Csrp1, Cysteine and glycine-rich protein 1, Mus musculus (entries 1 to 283 of 566)

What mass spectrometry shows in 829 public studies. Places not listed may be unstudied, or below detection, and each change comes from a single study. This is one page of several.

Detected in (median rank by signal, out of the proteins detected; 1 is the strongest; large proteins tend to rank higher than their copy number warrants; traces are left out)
* small mesenteric artery — #6 of 1100 (1 study)
* middle cerebral artery — #9 of 1100 (1 study)
* superior mesenteric artery — #18 of 2400 (1 study)
* prostate — #27 of 3100 (2 studies, 25 to 29)
* large intestine — #44 of 7300 (1 study)
* colon — #37 of 3300 (12 studies, middle half 28 to 57)
* cecum — #43 of 4200 (1 study)
* aorta — #36 of 2800 (6 studies, 5 to 110)
* stomach — #60 of 7700 (3 studies, 56 to 100)
* aortic root — #36 of 2400 (1 study)
* mesangial cells — #62 of 3500 (1 study)
* cortical thymic epithelial cells — #62 of 2900 (1 study)
* peripheral nerve — #63 of 2900 (1 study)
* glomeruli — #130 of 9700 (1 study)
* circle of Willis — #86 of 4000 (1 study)
* thoracic aorta — #120 of 4400 (2 studies, 43 to 190)
* tenocytes — #180 of 6200 (1 study)
* lung — #170 of 5000 (22 studies, middle half 140 to 240)
* nucleus pulposus — #150 of 4300 (1 study)
* skin fibroblasts — #180 of 5400 (1 study)
* midbrain — #180 of 5100 (1 study)
* sciatic nerve — #190 of 5500 (6 studies, 63 to 1900)
* ileum (Mus musculus with Schistosoma mansoni) — #85 of 1100 (1 study)
* MPC3 cells — #140 of 2500 (1 study)
* iKras PDAC cells — #190 of 5100 (1 study)
* sublingual gland — #170 of 3900 (1 study)
* frontal cortex — #180 of 4200 (3 studies, 180 to 280)
* distal colon — #220 of 6000 (1 study)
* kidney glomerulus — #270 of 8800 (1 study)
* aortic arch — #120 of 1700 (3 studies, 43 to 220)
* cardiac outflow tract — #240 of 6200 (1 study)
* glomerulus — #210 of 4200 (5 studies, 110 to 260)
* calvarial osteoblasts — #230 of 4800 (1 study)
* cardiac endothelial cells — #160 of 2100 (1 study)
* podocytes — #260 of 5500 (2 studies, 27 to 480)
* TtT/GF cells — #150 of 2000 (1 study)
* colon (Mus musculus with Citrobacter rodentium) — #260 of 4700 (1 study)
* thymus — #360 of 7800 (3 studies, 220 to 880)
* cerebellum — #240 of 3500 (12 studies, middle half 160 to 970)
* liver sinusoidal endothelial cells — #330 of 6500 (1 study)
* paw skin — #340 of 6900 (2 studies, 300 to 380)
* cortical astrocytes — #260 of 3900 (2 studies, 93 to 420)
* ovary — #360 of 6900 (2 studies, 320 to 400)
* pericytes — #300 of 5000 (1 study)
* dentate gyrus — #260 of 3800 (2 studies, 230 to 300)
* splenic red pulp macrophages — #350 of 6400 (1 study)
* NCU10K cells — #260 of 3600 (1 study)
* cortico-hippocampal neurons — #280 of 3800 (1 study)
* glomerular endothelial cells — #290 of 4000 (1 study)
* proximal colon — #360 of 5900 (1 study)
* epididymal white adipose tissue — #320 of 4800 (5 studies, 73 to 750)
* cochlea — #170 of 1300 (1 study)
* dorsal root ganglion — #430 of 7900 (3 studies, 320 to 840)
* preMegE bone marrow progenitors — #330 of 4200 (1 study)
* ventral tegmental area — #300 of 3200 (1 study)
* hypothalamus — #340 of 3900 (9 studies, middle half 300 to 450)
* blood basophils — #330 of 3700 (1 study)
* small intestine — #390 of 5200 (3 studies, 160 to 420)
* Renca cells — #170 of 920 (1 study)
* carotid artery — #96 of 300 (1 study)
* pancreatic cancer organoids — #410 of 5100 (1 study)
* striatum — #390 of 4700 (11 studies, middle half 280 to 600)
* brainstem — #410 of 5000 (2 studies, 240 to 570)
* intestine — #450 of 6000 (4 studies, 290 to 640)
* forebrain — #400 of 4700 (2 studies, 230 to 570)
* lung fibroblasts — #490 of 7100 (1 study)
* spleen — #460 of 6100 (13 studies, middle half 250 to 840)
* bEnd.3 cells — #440 of 5300 (2 studies, 430 to 440)
* embryonic fibroblasts — #420 of 4800 (26 studies, middle half 260 to 710)
* flexor digitorum brevis muscle — #250 of 1700 (1 study)
* olfactory bulb — #380 of 3600 (3 studies, 210 to 1700)
* spinal cord — #360 of 3300 (6 studies, 120 to 450)
* brain endothelial cells — #380 of 3700 (6 studies, 130 to 770)
* granulosa cells — #360 of 3200 (1 study)
* jejunum — #430 of 4500 (4 studies, 86 to 1500)
* small cell lung cancer cells — #490 of 5700 (1 study)
* blastocyst — #430 of 4300 (4 studies, 110 to 1500)
* cancer-associated fibroblasts — #480 of 5500 (1 study)
* thalamus — #480 of 5200 (2 studies, 260 to 700)
* ventral mesencephalon — #260 of 1500 (1 study)
* colon epithelium (Mus musculus with Citrobacter rodentium) — #540 of 6300 (1 study)
* renal proximal tubule cells — #310 of 2000 (1 study)
* pancreas — #490 of 4800 (4 studies, 420 to 950)
* corpus callosum — #500 of 5100 (2 studies, 120 to 890)
* lineage-negative bone marrow cells — #460 of 4000 (1 study)
* C2C12 myotubes — #440 of 3700 (4 studies, 210 to 1100)
* medial forebrain bundle — #280 of 1500 (1 study)
* lung neutrophils — #470 of 4000 (2 studies, 290 to 650)
* cultured microglia — #620 of 7000 (1 study)
* hippocampus — #490 of 4100 (45 studies, middle half 350 to 620)
* seminal vesicle — #180 of 560 (1 study)
* cortex — #400 of 2500 (5 studies, 290 to 660)
* E0771 cells — #620 of 6000 (1 study)
* C2C12 cells — #630 of 6100 (2 studies, 280 to 980)
* lung tumor — #570 of 5000 (2 studies, 450 to 700)
* suprachiasmatic nucleus — #320 of 1500 (1 study)
* subcutaneous white adipose tissue — #650 of 6100 (3 studies, 550 to 1400)
* blood progenitor cells — #770 of 8300 (1 study)
* astrocytes — #700 of 6800 (2 studies, 140 to 1300)
* cerebral cortex — #580 of 4500 (15 studies, middle half 320 to 1000)
* brain — #570 of 4400 (46 studies, middle half 400 to 1000)
* caudate putamen — #330 of 1500 (1 study)
* CD4+ T cells — #690 of 6100 (9 studies, middle half 480 to 830)
* submandibular gland — #550 of 3900 (1 study)
* lymph node fibroblastic reticular cells — #470 of 2800 (1 study)
* pulmonary artery smooth muscle cells — #420 of 2200 (1 study)
* right atrium — #670 of 5500 (2 studies, 540 to 790)
* immortalized bone marrow-derived macrophages — #610 of 4400 (5 studies, 370 to 1400)
* preCFU-E bone marrow progenitors — #610 of 4400 (1 study)
* CLU177 cells — #590 of 4100 (1 study)
* gonadal adipose tissue — #740 of 6400 (1 study)
* medial prefrontal cortex — #460 of 2400 (1 study)
* bone marrow pro/pre-B cells — #620 of 4200 (1 study)
* hematopoietic progenitor cells — #780 of 6600 (1 study)
* B16 cells — #730 of 5600 (1 study)
* splenic CD4+ T cells — #400 of 1700 (1 study)
* visceral adipose tissue — #780 of 6300 (2 studies, 630 to 930)
* skin — #510 of 2600 (4 studies, 330 to 690)
* inhibitory forebrain neurons — #620 of 3800 (1 study)
* adipose tissue — #810 of 6500 (1 study)
* blood myeloid cells — #790 of 6000 (1 study)
* mini-oocytes — #800 of 6000 (1 study)
* kidney — #740 of 5100 (25 studies, middle half 570 to 970)
* subcutaneous adipose tissue — #830 of 6200 (2 studies, 740 to 920)
* MutuDC cells — #850 of 6400 (1 study)
* prefrontal cortex — #800 of 5600 (4 studies, 670 to 960)
* AML cells — #800 of 5600 (1 study)
* bone marrow monocytes — #700 of 4100 (1 study)
* mast cells — #880 of 6600 (1 study)
* γδT17 cells — #860 of 6100 (1 study)
* reprogrammed hepatocytes — #680 of 3800 (1 study)
* motor cortex — #500 of 2100 (1 study)
* forepaw — #660 of 3500 (1 study)
* hematopoietic stem cells — #780 of 4900 (2 studies, 480 to 1100)
* GT1-7 cells — #680 of 3700 (1 study)
* intestinal juice — #210 of 360 (1 study)
* intestinal crypts — #690 of 3800 (2 studies, 180 to 1200)
* neuroblastoma tumor — #1000 of 8200 (2 studies, 800 to 1300)
* CD8+ T cells — #930 of 6500 (14 studies, middle half 850 to 1500)
* muscle — #680 of 3500 (1 study)
* spleen T cells — #670 of 3300 (1 study)
* Hepa 1-6 cells — #930 of 6100 (2 studies, 790 to 1100)
* femur — #740 of 3700 (2 studies, 310 to 1200)
* T cells — #870 of 5100 (4 studies, 510 to 1100)
* right ventricle — #850 of 4800 (4 studies, 640 to 1300)
* ileum — #490 of 1600 (3 studies, 93 to 950)
* gastric epithelial cells — #820 of 4400 (1 study)
* lung adenocarcinoma cells — #920 of 5500 (1 study)
* diaphragm — #970 of 6100 (1 study)
* alveolar macrophages — #790 of 4000 (1 study)
* kidney cortex — #520 of 1700 (2 studies, 480 to 560)
* muscle stem cells — #960 of 5900 (2 studies, 320 to 1600)
* kidney abscess (Mus musculus with Staphylococcus aureus) — #570 of 2100 (1 study)
* ear dermis — #560 of 2000 (1 study)
* forearm bone — #1000 of 6400 (1 study)
* Paneth cells — #860 of 4600 (1 study)
* Hoxb8-derived macrophages — #920 of 5100 (2 studies, 800 to 1000)
* cecal submucosal edema — #580 of 2100 (1 study)
* embryonic heart ventricle — #290 of 500 (1 study)
* full-grown oocytes — #730 of 3200 (2 studies, 480 to 990)
* nucleus accumbens — #540 of 1700 (4 studies, 330 to 740)
* left atrium — #950 of 5300 (2 studies, 710 to 1200)
* B16-F10 cells — #1100 of 7400 (1 study)
* gonadal white adipose tissue — #430 of 1000 (1 study)
* fibroblasts — #1100 of 6400 (2 studies, 1000 to 1100)
* tibialis anterior muscle — #590 of 2000 (1 study)
* lens fiber cells — #640 of 2300 (1 study)
* Paneth cells (Mus musculus with Salmonella enterica) — #900 of 4600 (1 study)
* left ventricle — #930 of 4800 (5 studies, 650 to 1800)
* liver endothelial cells — #860 of 4100 (1 study)
* NIH-3T3 cells — #910 of 4600 (8 studies, middle half 810 to 1200)
* alveolar type 2 cells — #820 of 3700 (1 study)
* bronchoalveolar lavage fluid — #580 of 1900 (2 studies, 530 to 640)
* leukemia stem cells — #1100 of 6100 (2 studies, 1000 to 1100)
* soleus muscle — #910 of 4500 (6 studies, 240 to 1400)
* bone marrow neutrophils — #860 of 4000 (3 studies, 780 to 960)
* colon epithelial cells — #940 of 4700 (5 studies, 490 to 1700)
* bone marrow stromal cells — #390 of 800 (1 study)
* mammary tumor cells — #730 of 2800 (2 studies, 700 to 770)
* abscess interface (Mus musculus with Staphylococcus aureus) — #650 of 2200 (1 study)
* hepatoma cells — #1300 of 8600 (1 study)
* natural killer cells — #950 of 4600 (2 studies, 680 to 1200)
* osteoclasts — #830 of 3400 (1 study)
* AML12 cells — #910 of 4100 (3 studies, 300 to 1400)
* sperm — #920 of 4200 (3 studies, 420 to 1600)
* testis — #1000 of 5200 (9 studies, middle half 600 to 1200)
* forebrain excitatory neurons — #980 of 4700 (1 study)
* activated T cells — #690 of 2300 (1 study)
* IMG microglial cells — #1300 of 7700 (2 studies)
* oocytes and preimplantation embryos — #750 of 2600 (1 study)
* Hoxb8 progenitor cells — #1000 of 4800 (1 study)
* BV-2 cells — #1100 of 6000 (5 studies, 630 to 1500)
* liver-recruited macrophages — #1000 of 4600 (1 study)
* bone marrow — #980 of 4400 (4 studies, 620 to 2000)
* germinal vesicle oocytes — #920 of 3800 (2 studies, 580 to 1200)
* metaphase II oocytes — #610 of 1600 (1 study)
* LSK hematopoietic stem and progenitor cells — #590 of 1500 (1 study)
* MEF cells — #1100 of 5100 (1 study)
* pre-B cells — #840 of 3000 (2 studies, 260 to 1400)
* back skin dermis — #670 of 1900 (1 study)
* B cells — #1200 of 6000 (3 studies, 810 to 1300)
* spermatogonia — #1300 of 7300 (1 study)
* kidney (Mus musculus with Mouse kidney parvovirus) — #720 of 2100 (1 study)
* primary myoblasts — #1100 of 5000 (2 studies, 760 to 1500)
* C2C12 myoblasts — #670 of 1700 (1 study)
* macrophages — #1200 of 5500 (2 studies, 620 to 1800)
* J774A.1 cells — #1300 of 5900 (1 study)
* spleen B cells — #1300 of 5900 (2 studies, 910 to 1600)
* pelvis — #1300 of 6100 (1 study)
* pancreatic cancer cells — #1400 of 7100 (1 study)
* heart — #1000 of 3900 (31 studies, middle half 810 to 1300)
* morula — #830 of 2400 (4 studies, 680 to 1400)
* Purkinje cells — #860 of 2600 (1 study)
* hippocampal slice culture — #710 of 1800 (1 study)
* bone marrow-derived macrophages (Mus musculus with Mycobacterium avium) — #790 of 2100 (1 study)
* bone marrow-derived macrophages — #1100 of 4300 (12 studies, middle half 850 to 1300)
* muscle satellite cells — #890 of 2700 (1 study)
* pluripotent stem cells — #1400 of 7000 (1 study)
* Neuro-2a cells — #1300 of 5200 (4 studies, 830 to 1500)
* heart left ventricle — #940 of 2900 (7 studies, 410 to 2700)
* marginal zone B cells — #1300 of 4900 (1 study)
* cortical GFP-negative cells — #1100 of 3900 (2 studies, 190 to 2100)
* splenic marginal zone B cells — #1300 of 4900 (1 study)
* bone marrow-derived dendritic cells — #970 of 2900 (2 studies, 560 to 1400)
* lymph node T cells — #1500 of 7000 (1 study)
* Pfa1 embryonic fibroblasts — #960 of 2800 (1 study)
* trachea — #660 of 1300 (1 study)
* Hoxb8-FL cells — #950 of 2600 (1 study)
* naive CD8+ T cells — #1300 of 4700 (2 studies, 730 to 1900)
* brown adipose tissue — #1300 of 4500 (10 studies, middle half 1100 to 1400)
* lung endothelial cells — #570 of 900 (1 study)
* back skin — #1100 of 3600 (1 study)
* LLC cells — #1400 of 5500 (1 study)
* 1-cell embryo — #870 of 2000 (2 studies, 630 to 1100)
* spinal cord macrophages — #1800 of 8400 (1 study)
* retina — #1300 of 4500 (11 studies, middle half 1100 to 1700)
* colonic mucus — #780 of 1500 (1 study)
* Pfa1 cells — #1300 of 4100 (1 study)
* oocytes — #1100 of 2800 (6 studies, 540 to 2000)
* blood plasma — #760 of 1400 (3 studies, 600 to 1100)
* head — #1500 of 5800 (1 study)
* Th2 cells — #1700 of 7200 (2 studies, 980 to 2500)
* tail tendon — #980 of 2300 (1 study)
* pancreatic islets — #1600 of 5900 (5 studies, 690 to 1800)
* 2-cell embryo — #900 of 1800 (2 studies, 680 to 1100)
* posterior presomitic mesoderm — #1800 of 7400 (1 study)
* LM3 cells — #1600 of 5800 (1 study)
* 8-cell embryo — #930 of 1900 (4 studies, 780 to 2100)
* late 2-cell embryo — #1500 of 5200 (2 studies, 1400 to 1600)
* gastrocnemius muscle — #1200 of 3400 (5 studies, 750 to 1600)
* gonadal white adipocytes — #1900 of 7600 (1 study)
* Hoxb8-derived neutrophils — #1400 of 3900 (1 study)
* activated splenocytes — #1500 of 5000 (1 study)
* kidney tubules — #1700 of 6100 (2 studies, 1600 to 1800)
* peritoneal exudate cells — #1500 of 4700 (1 study)
* embryonic stem cells — #1600 of 5000 (23 studies, middle half 1300 to 2300)
* embryo head — #1900 of 7400 (1 study)
* hippocampal CA pyramidal cell layer — #1400 of 3800 (1 study)
* calvaria — #1500 of 4600 (1 study)
* embryo — #1700 of 5400 (2 studies, 1400 to 2000)
* synovial fluid cells — #1300 of 3100 (1 study)
* late 1-cell embryo — #1700 of 5200 (2 studies, 1500 to 1800)
* T-cell blasts — #1500 of 4100 (1 study)
* lacrimal gland — #900 of 1500 (1 study)
* skeletal muscle — #1400 of 3300 (15 studies, middle half 1200 to 1700)
* pancreatic epithelial cells — #1700 of 5400 (1 study)
* gastruloids — #1700 of 5000 (1 study)
* CT26 cells — #1100 of 2100 (1 study)
* lens — #1400 of 3100 (2 studies, 1200 to 1500)
* hippocampal neurons — #2100 of 7300 (2 studies, 1900 to 2300)
* MIN6 cells — #1900 of 5600 (2 studies, 1500 to 2200)
* quadriceps muscle — #1400 of 3100 (3 studies, 840 to 1500)
* cerebrospinal fluid — #1100 of 2000 (2 studies, 1000 to 1200)
* cortical cultures — #1700 of 4200 (1 study)
* cerebral microvessels — #1200 of 2300 (1 study)
* cortical cultures (Mus musculus with Human alphaherpesvirus 1) — #1700 of 4100 (1 study)
* Ba/F3 cells — #1800 of 4900 (3 studies, 1100 to 1900)
* peritoneal mast cells — #1800 of 4700 (1 study)
* MII oocytes — #1900 of 5200 (3 studies, 1000 to 2000)
* reticulocytes — #1200 of 2000 (1 study)
* dentate gyrus granule cell layer — #1600 of 3700 (1 study)
* cytotoxic T cells — #2200 of 6600 (5 studies, 1100 to 2300)
* RAW264.7 cells — #2000 of 5300 (3 studies, 1600 to 3600)